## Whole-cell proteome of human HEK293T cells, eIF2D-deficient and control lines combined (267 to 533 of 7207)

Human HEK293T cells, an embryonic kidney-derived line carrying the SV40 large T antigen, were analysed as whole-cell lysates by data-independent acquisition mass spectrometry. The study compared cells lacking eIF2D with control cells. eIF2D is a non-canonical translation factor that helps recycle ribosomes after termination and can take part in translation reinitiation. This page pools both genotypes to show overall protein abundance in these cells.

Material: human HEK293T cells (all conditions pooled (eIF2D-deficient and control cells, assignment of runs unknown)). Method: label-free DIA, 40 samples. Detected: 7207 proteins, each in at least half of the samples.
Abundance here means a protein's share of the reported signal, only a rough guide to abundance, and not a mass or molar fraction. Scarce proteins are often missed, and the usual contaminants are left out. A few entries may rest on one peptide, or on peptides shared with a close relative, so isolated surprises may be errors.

| Gene name | Accession | Protein name | Amount (ppm) |
| --- | --- | --- | --- |
| PABPN1 | Q86U42 | Polyadenylate-binding protein 2 | 580 |
| RPN1 | P04843 | Dolichyl-diphosphooligosaccharide--protein glycosyltransferase subunit 1 | 570 |
| HSPA4L/HSPA4/HSPH1 | O95757 | Heat shock 70 kDa protein 4L | 570 |
| KHDRBS3/KHDRBS1 | O75525 | KH domain-containing, RNA-binding, signal transduction-associated protein 3 | 570 |
| UBE2V1/UBE2V2 | Q13404 | Ubiquitin-conjugating enzyme E2 variant 1 | 570 |
| AK2 | P54819 | Adenylate kinase 2, mitochondrial | 570 |
| PPP2R1A | P30153 | Serine/threonine-protein phosphatase 2A 65 kDa regulatory subunit A alpha isoform | 570 |
| PAICS | P22234 | Bifunctional phosphoribosylaminoimidazole carboxylase/phosphoribosylaminoimidazole succinocarboxamide synthetase | 560 |
| GDI1/GDI2 | P31150 | Rab GDP dissociation inhibitor alpha | 560 |
| PPP2CB/PPP2CA | P62714 | Serine/threonine-protein phosphatase 2A catalytic subunit beta isoform | 560 |
| ST13 | P50502 | Hsc70-interacting protein | 550 |
| RPS4X | P62701 | Small ribosomal subunit protein eS4, X isoform | 550 |
| TBCA | O75347 | Tubulin-specific chaperone A | 550 |
| SF3B3 | Q15393 | Splicing factor 3B subunit 3 | 550 |
| MATR3 | P43243 | Matrin-3 | 550 |
| PGK1 | P00558 | Phosphoglycerate kinase 1 | 550 |
| CACYBP | Q9HB71 | Calcyclin-binding protein | 550 |
| MRPL12 | P52815 | Large ribosomal subunit protein bL12m | 540 |
| EIF6 | P56537 | Eukaryotic translation initiation factor 6 | 540 |
| SUPT16H | Q9Y5B9 | FACT complex subunit SPT16 | 540 |
| GNA13 | Q14344 | Guanine nucleotide-binding protein subunit alpha-13 | 540 |
| MYL6 | P60660 | Myosin light polypeptide 6 | 540 |
| COPA | P53621 | Coatomer subunit alpha | 540 |
| GART | P22102 | Trifunctional purine biosynthetic protein adenosine-3 | 540 |
| NDUFA4 | O00483 | Cytochrome c oxidase subunit NDUFA4 | 540 |
| RPL10 | P27635 | Large ribosomal subunit protein uL16 | 530 |
| ASNS | P08243 | Asparagine synthetase [glutamine-hydrolyzing] | 530 |
| RARS1 | P54136 | Arginine--tRNA ligase, cytoplasmic | 530 |
| TUBB4B | P68371 | Tubulin beta-4B chain | 530 |
| AHSA1 | O95433 | Activator of 90 kDa heat shock protein ATPase homolog 1 | 530 |
| ANXA5 | P08758 | Annexin A5 | 520 |
| CAND1 | Q86VP6 | Cullin-associated NEDD8-dissociated protein 1 | 520 |
| FKBP4 | Q02790 | Peptidyl-prolyl cis-trans isomerase FKBP4 | 520 |
| EFTUD2 | Q15029 | 116 kDa U5 small nuclear ribonucleoprotein component | 520 |
| PTGES3 | Q15185 | Prostaglandin E synthase 3 | 520 |
| RPL29 | P47914 | Large ribosomal subunit protein eL29 | 520 |
| NONO | Q15233 | Non-POU domain-containing octamer-binding protein | 520 |
| PAFAH1B2 | P68402 | Platelet-activating factor acetylhydrolase IB subunit alpha2 | 520 |
| ARPC4 | P59998 | Actin-related protein 2/3 complex subunit 4 | 520 |
| PSMA7 | O14818 | Proteasome subunit alpha type-7 | 520 |
| SLC25A11 | Q02978 | Mitochondrial 2-oxoglutarate/malate carrier protein | 510 |
| RCC1 | P18754 | Regulator of chromosome condensation | 510 |
| SNRPGP15/SNRPG | A8MWD9 | Putative small nuclear ribonucleoprotein G-like protein 15 | 510 |
| RPS28 | P62857 | Small ribosomal subunit protein eS28 | 510 |
| PSMA1 | P25786 | Proteasome subunit alpha type-1 | 510 |
| DHX15/DHX16/DHX8 | O43143 | ATP-dependent RNA helicase DHX15 | 510 |
| IGF2BP1 | Q9NZI8 | Insulin-like growth factor 2 mRNA-binding protein 1 | 500 |
| CAPZA2/CAPZA1 | P47755 | F-actin-capping protein subunit alpha-2 | 500 |
| EBP | Q15125 | 3-beta-hydroxysteroid-Delta(8),Delta(7)-isomerase | 500 |
| SF3B1 | O75533 | Splicing factor 3B subunit 1 | 500 |
| RAB7A | P51149 | Ras-related protein Rab-7a | 490 |
| SNU13 | P55769 | NHP2-like protein 1 | 480 |
| TRIM28 | Q13263 | Transcription intermediary factor 1-beta | 480 |
| EIF3F | O00303 | Eukaryotic translation initiation factor 3 subunit F | 480 |
| THRAP3 | Q9Y2W1 | Thyroid hormone receptor-associated protein 3 | 480 |
| PPIB | P23284 | Peptidyl-prolyl cis-trans isomerase B | 480 |
| PRKDC | P78527 | DNA-dependent protein kinase catalytic subunit | 480 |
| EIF3K | Q9UBQ5 | Eukaryotic translation initiation factor 3 subunit K | 480 |
| GDI2 | P50395 | Rab GDP dissociation inhibitor beta | 470 |
| MAGOH/MAGOHB | P61326 | Protein mago nashi homolog | 470 |
| LUC7L2 | Q9Y383 | Putative RNA-binding protein Luc7-like 2 | 470 |
| EIF1B/EIF1 | O60739 | Eukaryotic translation initiation factor 1b | 470 |
| SRP9 | P49458 | Signal recognition particle 9 kDa protein | 470 |
| CDC37 | Q16543 | Hsp90 co-chaperone Cdc37 | 470 |
| LSM3 | P62310 | U6 snRNA-associated Sm-like protein LSm3 | 470 |
| DDX39B | Q13838 | Spliceosome RNA helicase DDX39B | 470 |
| RPL10A | P62906 | Large ribosomal subunit protein uL1 | 470 |
| CCT6B | Q92526 | T-complex protein 1 subunit zeta-2 | 470 |
| KPNB1 | Q14974 | Importin subunit beta-1 | 470 |
| SAFB | Q15424 | Scaffold attachment factor B1 | 460 |
| IPO5 | O00410 | Importin-5 | 460 |
| LMNB1 | P20700 | Lamin-B1 | 460 |
| NPEPPS | P55786 | Puromycin-sensitive aminopeptidase | 450 |
| ATIC | P31939 | Bifunctional purine biosynthesis protein ATIC | 450 |
| RPA1 | P27694 | Replication protein A 70 kDa DNA-binding subunit | 450 |
| PDCD5 | O14737 | Programmed cell death protein 5 | 450 |
| SDHB | P21912 | Succinate dehydrogenase [ubiquinone] iron-sulfur subunit, mitochondrial | 440 |
| RTN4 | Q9NQC3 | Reticulon-4 | 440 |
| RUVBL2 | Q9Y230 | RuvB-like 2 | 440 |
| MYL12B/MYL12A | O14950 | Myosin regulatory light chain 12B | 440 |
| GNB1/GNB2/GNB4 | P62873 | Guanine nucleotide-binding protein G(I)/G(S)/G(T) subunit beta-1 | 440 |
| ANP32A/ANP32B | P39687 | Acidic leucine-rich nuclear phosphoprotein 32 family member A | 440 |
| APEX1 | P27695 | DNA repair nuclease/redox regulator APEX1 | 440 |
| NDUFV2 | P19404 | NADH dehydrogenase [ubiquinone] flavoprotein 2, mitochondrial | 440 |
| ERP29 | P30040 | Endoplasmic reticulum resident protein 29 | 430 |
| DEK | P35659 | Protein DEK | 430 |
| FUBP1 | Q96AE4 | Far upstream element-binding protein 1 | 430 |
| HNRNPA0 | Q13151 | Heterogeneous nuclear ribonucleoprotein A0 | 430 |
| IMMT | Q16891 | MICOS complex subunit MIC60 | 430 |
| GSTO1 | P78417 | Glutathione S-transferase omega-1 | 430 |
| RPS17 | P08708 | Small ribosomal subunit protein eS17 | 430 |
| SLC1A5 | Q15758 | Neutral amino acid transporter B(0) | 430 |
| TKT | P29401 | Transketolase | 430 |
| STOML2 | Q9UJZ1 | Stomatin-like protein 2, mitochondrial | 430 |
| PNN | Q9H307 | Pinin | 420 |
| SF3A1 | Q15459 | Splicing factor 3A subunit 1 | 420 |
| CLTCL1/CLTC | P53675 | Clathrin heavy chain 2 | 420 |
| SNRPC | P09234 | U1 small nuclear ribonucleoprotein C | 420 |
| MAP4 | P27816 | Microtubule-associated protein 4 | 420 |
| CAD | P27708 | Multifunctional protein CAD | 420 |
| SAFB2/SAFB | Q14151 | Scaffold attachment factor B2 | 420 |
| PDHB | P11177 | Pyruvate dehydrogenase E1 component subunit beta, mitochondrial | 420 |
| HMGB3 | O15347 | High mobility group protein B3 | 420 |
| SMARCA5/SMARCA1 | O60264 | SWI/SNF-related matrix-associated actin-dependent regulator of chromatin subfamily A member 5 | 420 |
| RPLP1 | P05386 | Large ribosomal subunit protein P1 | 420 |
| SERBP1 | Q8NC51 | SERPINE1 mRNA-binding protein 1 | 420 |
| ETF1 | P62495 | Eukaryotic peptide chain release factor subunit 1 | 420 |
| EPRS1 | P07814 | Bifunctional glutamate/proline--tRNA ligase | 420 |
| IARS1 | P41252 | Isoleucine--tRNA ligase, cytoplasmic | 410 |
| PSMC5 | P62195 | 26S proteasome regulatory subunit 8 | 410 |
| MTHFD1 | P11586 | C-1-tetrahydrofolate synthase, cytoplasmic | 410 |
| NUDC | Q9Y266 | Nuclear migration protein nudC | 410 |
| BCAP31 | P51572 | B-cell receptor-associated protein 31 | 410 |
| TMED10 | P49755 | Transmembrane emp24 domain-containing protein 10 | 410 |
| SRP14 | P37108 | Signal recognition particle 14 kDa protein | 410 |
| CSTB | P04080 | Cystatin-B | 410 |
| CTPS1 | P17812 | CTP synthase 1 | 400 |
| HSPH1 | Q92598 | Heat shock protein 105 kDa | 400 |
| RBM14 | Q96PK6 | RNA-binding protein 14 | 400 |
| MAT2A | P31153 | S-adenosylmethionine synthase isoform type-2 | 400 |
| PSMB1 | P20618 | Proteasome subunit beta type-1 | 400 |
| VMA21 | Q3ZAQ7 | Vacuolar ATPase assembly integral membrane protein VMA21 | 400 |
| TPM1 | P09493 | Tropomyosin alpha-1 chain | 400 |
| XRN2 | Q9H0D6 | 5'-3' exoribonuclease 2 | 390 |
| ATP5PO | P48047 | ATP synthase peripheral stalk subunit OSCP, mitochondrial | 390 |
| FKBP1A | P62942 | Peptidyl-prolyl cis-trans isomerase FKBP1A | 390 |
| TMED9 | Q9BVK6 | Transmembrane emp24 domain-containing protein 9 | 390 |
| PSAT1 | Q9Y617 | Phosphoserine aminotransferase | 390 |
| RAB5A/RAB5C/RAB5B | P20339 | Ras-related protein Rab-5A | 390 |
| NDUFS3 | O75489 | NADH dehydrogenase [ubiquinone] iron-sulfur protein 3, mitochondrial | 390 |
| OGFOD3 | Q6PK18 | 2-oxoglutarate and iron-dependent oxygenase domain-containing protein 3 | 390 |
| ZC3H7A | Q8IWR0 | Zinc finger CCCH domain-containing protein 7A | 390 |
| EIF3A | Q14152 | Eukaryotic translation initiation factor 3 subunit A | 380 |
| MTPN | P58546 | Myotrophin | 380 |
| CBX1/CBX3 | P83916 | Chromobox protein homolog 1 | 380 |
| PRPS2/PRPS1 | P11908 | Ribose-phosphate pyrophosphokinase 2 | 380 |
| TCOF1 | Q13428 | Treacle protein | 380 |
| DDI2 | Q5TDH0 | Protein DDI1 homolog 2 | 380 |
| MTHFD2 | P13995 | Bifunctional methylenetetrahydrofolate dehydrogenase/cyclohydrolase, mitochondrial | 370 |
| TARS1 | P26639 | Threonine--tRNA ligase 1, cytoplasmic | 370 |
| EIF3E | P60228 | Eukaryotic translation initiation factor 3 subunit E | 370 |
| HDAC1/HDAC2 | Q13547 | Histone deacetylase 1 | 370 |
| HYOU1 | Q9Y4L1 | Hypoxia up-regulated protein 1 | 370 |
| G3BP1 | Q13283 | Ras GTPase-activating protein-binding protein 1 | 370 |
| RANGAP1 | P46060 | Ran GTPase-activating protein 1 | 370 |
| ACLY | P53396 | ATP-citrate synthase | 370 |
| MKI67 | P46013 | Proliferation marker protein Ki-67 | 370 |
| EIF2S2 | P20042 | Eukaryotic translation initiation factor 2 subunit 2 | 370 |
| ATP5ME | P56385 | ATP synthase F(0) complex subunit e, mitochondrial | 370 |
| PSMC1 | P62191 | 26S proteasome regulatory subunit 4 | 370 |
| ACTR2 | P61160 | Actin-related protein 2 | 370 |
| TOMM22 | Q9NS69 | Mitochondrial import receptor subunit TOM22 homolog | 370 |
| SNRPA1 | P09661 | U2 small nuclear ribonucleoprotein A' | 370 |
| DNAJA1 | P31689 | DnaJ homolog subfamily A member 1 | 360 |
| PGAM5 | Q96HS1 | Serine/threonine-protein phosphatase PGAM5, mitochondrial | 360 |
| ACP1 | P24666 | Low molecular weight phosphotyrosine protein phosphatase | 360 |
| API5 | Q9BZZ5 | Apoptosis inhibitor 5 | 360 |
| SF3B2 | Q13435 | Splicing factor 3B subunit 2 | 360 |
| IMPDH2 | P12268 | Inosine-5'-monophosphate dehydrogenase 2 | 360 |
| EIF3H | O15372 | Eukaryotic translation initiation factor 3 subunit H | 360 |
| THOC3 | Q96J01 | THO complex subunit 3 | 360 |
| ARL6IP5 | O75915 | PRA1 family protein 3 | 360 |
| CCT5 | P48643 | T-complex protein 1 subunit epsilon | 360 |
| TFAM | Q00059 | Transcription factor A, mitochondrial | 360 |
| HNRNPH2 | P55795 | Heterogeneous nuclear ribonucleoprotein H2 | 360 |
| PAFAH1B3 | Q15102 | Platelet-activating factor acetylhydrolase IB subunit alpha1 | 360 |
| SLC3A2 | P08195 | Amino acid transporter heavy chain SLC3A2 | 350 |
| PARK7 | Q99497 | Parkinson disease protein 7 | 350 |
| LUC7L3 | O95232 | Luc7-like protein 3 | 350 |
| CYB5R3 | P00387 | NADH-cytochrome b5 reductase 3 | 350 |
| ANXA2 | P07355 | Annexin A2 | 350 |
| IPO7 | O95373 | Importin-7 | 350 |
| HEATR1 | Q9H583 | HEAT repeat-containing protein 1 | 350 |
| PABPC4 | Q13310 | Polyadenylate-binding protein 4 | 350 |
| DDX18 | Q9NVP1 | ATP-dependent RNA helicase DDX18 | 350 |
| PSMB2 | P49721 | Proteasome subunit beta type-2 | 350 |
| MYH9 | P35579 | Myosin-9 | 350 |
| SSR4 | P51571 | Translocon-associated protein subunit delta | 350 |
| HADHA | P40939 | Trifunctional enzyme subunit alpha, mitochondrial | 350 |
| PSMC4 | P43686 | 26S proteasome regulatory subunit 6B | 340 |
| UBE2M | P61081 | NEDD8-conjugating enzyme Ubc12 | 340 |
| RBM3 | P98179 | RNA-binding protein 3 | 340 |
| HDGF | P51858 | Hepatoma-derived growth factor | 340 |
| NAP1L1 | P55209 | Nucleosome assembly protein 1-like 1 | 340 |
| UBE2I | P63279 | SUMO-conjugating enzyme UBC9 | 340 |
| MCM2 | P49736 | DNA replication licensing factor MCM2 | 340 |
| PPP1CC/PPP1CA/PPP1CB | P36873 | Serine/threonine-protein phosphatase PP1-gamma catalytic subunit | 340 |
| RABL6 | Q3YEC7 | Rab-like protein 6 | 340 |
| PSME3 | P61289 | Proteasome activator complex subunit 3 | 340 |
| TFRC | P02786 | Transferrin receptor protein 1 | 340 |
| VPS26A | O75436 | Vacuolar protein sorting-associated protein 26A | 340 |
| NOP56 | O00567 | Nucleolar protein 56 | 330 |
| PYGL/PYGB/PYGM | P06737 | Glycogen phosphorylase, liver form | 330 |
| MYBBP1A | Q9BQG0 | Myb-binding protein 1A | 330 |
| COX5B | P10606 | Cytochrome c oxidase subunit 5B, mitochondrial | 330 |
| RPL35 | P42766 | Large ribosomal subunit protein uL29 | 330 |
| TOP2A/TOP2B | P11388 | DNA topoisomerase 2-alpha | 330 |
| NOP2 | P46087 | 28S rRNA (cytosine(4447)-C(5))-methyltransferase | 330 |
| YWHAB | P31946 | 14-3-3 protein beta/alpha | 330 |
| HSD17B12 | Q53GQ0 | Very-long-chain 3-oxoacyl-CoA reductase | 330 |
| TNPO1 | Q92973 | Transportin-1 | 330 |
| RPS11 | P62280 | Small ribosomal subunit protein uS17 | 320 |
| MCM4 | P33991 | DNA replication licensing factor MCM4 | 320 |
| SNRPD1 | P62314 | Small nuclear ribonucleoprotein Sm D1 | 320 |
| NUP93 | Q8N1F7 | Nuclear pore complex protein Nup93 | 320 |
| MACROH2A1 | O75367 | Core histone macro-H2A.1 | 320 |
| EWSR1 | Q01844 | RNA-binding protein EWS | 320 |
| ABRACL | Q9P1F3 | Costars family protein ABRACL | 320 |
| MYH10/MYH11 | P35580 | Myosin-10 | 320 |
| ADSS2 | P30520 | Adenylosuccinate synthetase isozyme 2 | 320 |
| STRAP | Q9Y3F4 | Serine-threonine kinase receptor-associated protein | 320 |
| RBBP7 | Q16576 | Histone-binding protein RBBP7 | 320 |
| WDR77 | Q9BQA1 | Methylosome protein WDR77 | 320 |
| SNRNP200 | O75643 | U5 small nuclear ribonucleoprotein 200 kDa helicase | 320 |
| CDK1 | P06493 | Cyclin-dependent kinase 1 | 320 |
| GAR1 | Q9NY12 | H/ACA ribonucleoprotein complex subunit 1 | 320 |
| PSMD14 | O00487 | 26S proteasome non-ATPase regulatory subunit 14 | 320 |
| ZNF207 | O43670 | BUB3-interacting and GLEBS motif-containing protein ZNF207 | 320 |
| AKR1A1 | P14550 | Aldo-keto reductase family 1 member A1 | 320 |
| AGK | Q53H12 | Acylglycerol kinase, mitochondrial | 310 |
| RBM8A | Q9Y5S9 | RNA-binding protein 8A | 310 |
| RPA2 | P15927 | Replication protein A 32 kDa subunit | 310 |
| AP3M1 | Q9Y2T2 | AP-3 complex subunit mu-1 | 310 |
| NUDT21 | O43809 | Cleavage and polyadenylation specificity factor subunit 5 | 310 |
| VAT1 | Q99536 | Synaptic vesicle membrane protein VAT-1 homolog | 310 |
| YWHAG | P61981 | 14-3-3 protein gamma | 310 |
| RHOC/RHOA | P08134 | Rho-related GTP-binding protein RhoC | 310 |
| FKBP3 | Q00688 | Peptidyl-prolyl cis-trans isomerase FKBP3 | 310 |
| MARS1 | P56192 | Methionine--tRNA ligase, cytoplasmic | 310 |
| AIFM1 | O95831 | Apoptosis-inducing factor 1, mitochondrial | 310 |
| RBM15 | Q96T37 | RNA-binding protein 15 | 310 |
| STRBP | Q96SI9 | Spermatid perinuclear RNA-binding protein | 300 |
| RPL27 | P61353 | Large ribosomal subunit protein eL27 | 300 |
| GLOD4 | Q9HC38 | Glyoxalase domain-containing protein 4 | 300 |
| ATP2A2 | P16615 | Sarcoplasmic/endoplasmic reticulum calcium ATPase 2 | 300 |
| UBE2D3/UBE2D2 | P61077 | Ubiquitin-conjugating enzyme E2 D3 | 300 |
| ELOB | Q15370 | Elongin-B | 300 |
| SBDS | Q9Y3A5 | Ribosome maturation protein SBDS | 300 |
| PGD | P52209 | 6-phosphogluconate dehydrogenase, decarboxylating | 300 |
| IDH3B | O43837 | Isocitrate dehydrogenase [NAD] subunit beta, mitochondrial | 300 |
| SFXN1 | Q9H9B4 | Sideroflexin-1 | 300 |
| DDX47 | Q9H0S4 | Probable ATP-dependent RNA helicase DDX47 | 300 |
| HM13 | Q8TCT9 | Signal peptide peptidase | 300 |
| RNPS1 | Q15287 | RNA-binding protein with serine-rich domain 1 | 300 |
| YARS1 | P54577 | Tyrosine--tRNA ligase, cytoplasmic | 300 |
| HACD3 | Q9P035 | Very-long-chain (3R)-3-hydroxyacyl-CoA dehydratase 3 | 300 |
| PDCD6IP | Q8WUM4 | Programmed cell death 6-interacting protein | 300 |
| PSMD7 | P51665 | 26S proteasome non-ATPase regulatory subunit 7 | 300 |
| FLNA | P21333 | Filamin-A | 300 |
| PPA1 | Q15181 | Inorganic pyrophosphatase | 300 |
| PDAP1 | Q13442 | 28 kDa heat- and acid-stable phosphoprotein | 290 |
| UQCRC2 | P22695 | Cytochrome b-c1 complex subunit 2, mitochondrial | 290 |
| SMU1 | Q2TAY7 | WD40 repeat-containing protein SMU1 | 290 |
| GAK | O14976 | Cyclin-G-associated kinase | 290 |
| SOD1 | P00441 | Superoxide dismutase [Cu-Zn] | 290 |
| CBR1 | P16152 | Carbonyl reductase [NADPH] 1 | 290 |
| SARNP | P82979 | SAP domain-containing ribonucleoprotein | 290 |
| ETFA | P13804 | Electron transfer flavoprotein subunit alpha, mitochondrial | 290 |
| UBE2N | P61088 | Ubiquitin-conjugating enzyme E2 N | 290 |
| ANXA6 | P08133 | Annexin A6 | 290 |
| WDR1 | O75083 | WD repeat-containing protein 1 | 290 |
| CAP1 | Q01518 | Adenylyl cyclase-associated protein 1 | 290 |
| DDB1 | Q16531 | DNA damage-binding protein 1 | 290 |
| PRDX5 | P30044 | Peroxiredoxin-5, mitochondrial | 290 |
| EIF5B | O60841 | Eukaryotic translation initiation factor 5B | 290 |
| ROCK2 | O75116 | Rho-associated protein kinase 2 | 290 |
| EIF3B | P55884 | Eukaryotic translation initiation factor 3 subunit B | 290 |